Homo sapiens Fas-binding factor 1 (FBF1)

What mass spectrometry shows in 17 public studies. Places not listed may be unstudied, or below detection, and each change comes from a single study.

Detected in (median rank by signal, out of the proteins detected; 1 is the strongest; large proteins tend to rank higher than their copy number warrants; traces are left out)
  adipose tissue mast cells; no. 1000 of 3000 (1 study)
  D283 Med cells; no. 4000 of 9600 (1 study)
  melanoma; no. 4500 of 7300 (1 study)
  A-498 cells; no. 5000 of 7400 (1 study)

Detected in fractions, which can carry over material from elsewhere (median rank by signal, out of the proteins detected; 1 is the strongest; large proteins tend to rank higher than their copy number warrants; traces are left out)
  KE-37 cells, centrosomes; no. 830 of 3000 (1 study)

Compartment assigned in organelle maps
  centrosome; HEK293 cells

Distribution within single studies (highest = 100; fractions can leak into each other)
  T47D cells 100, HCC38 cells 67, MDA-MB-157 cells 58, HCC1143 cells 47, down to BT-20 cells 23
  MOLT-3 cells 100, COG-LL-317 cells 76, P12-ICHIKAWA cells 75, MHH-CALL-2 cells 70, down to MN-60 cells 23

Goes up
  doxycycline-induced SPG7 E409Q vs uninduced (DMSO), in human HEK cells with inducible His-tagged SPG7: 1.6x (n=5)

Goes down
  MG132 vs DMSO in cysteine-free medium, in human HEK293T cells: 2.1x (n=4)

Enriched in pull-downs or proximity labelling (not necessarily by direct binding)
  PLK1-3HA pull-down vs control pull-down, in anti-HA pull-downs from human cultured cells arrested in mitosis with nocodazole and treated with BI-2536: quantified only in PLK1-3HA (n=6)
  late endosome/lysosome APEX2 (LAMTOR1) vs cytosolic APEX2 (NES), in streptavidin pull-downs of APEX2-biotinylated proteins from human HEK293T cells: 5.4x (n=3)
  HA-RPB3 pull-down vs untagged control pull-down, in anti-HA pull-downs of the chromatin fraction from human U2OS SPT6-AID cells: quantified only in HA-RPB3 control (n=3)

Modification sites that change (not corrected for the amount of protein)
  S142 phosphorylation (Q8TES7): DYRK1B-SFB overexpression (doxycycline, 36 h) vs DYRK1B control line, in human RPE1 epithelial cells: 1.6x lower (n=2)
  S142 phosphorylation (Q8TES7): DYRK1A(WT)-SFB overexpression vs parental, in human RPE-1 retinal pigment epithelial cells: 2.2x lower (n=4)
  S142 phosphorylation (Q8TES7): kinase-dead DYRK1A(K188R)-SFB vs wild-type DYRK1A-SFB overexpression, in human RPE-1 retinal pigment epithelial cells: 1.9x higher (n=4)
  S403 phosphorylation (Q8TES7): 10% serum (10 min) vs untreated, in human HaCaT cells: 2.1x lower (n=4)
  S403 phosphorylation (Q8TES7): vvDD-IL2 vaccinia virus infection vs mock, in human PANC-1 pancreatic carcinoma cells: 1.7x lower (n=4)
  S403 phosphorylation (Q8TES7): DYRK1A(WT)-SFB overexpression vs parental, in human RPE-1 retinal pigment epithelial cells: quantified only in parental (n=4)
  S403 phosphorylation (Q8TES7): kinase-dead DYRK1A(K188R)-SFB vs wild-type DYRK1A-SFB overexpression, in human RPE-1 retinal pigment epithelial cells: quantified only in DYRK1A K188R overexpression (n=4)
  T191 phosphorylation (Q8TES7): 10% serum (10 min) vs untreated, in human cardiac myocytes (HCM) in culture: 3.4x higher (n=4)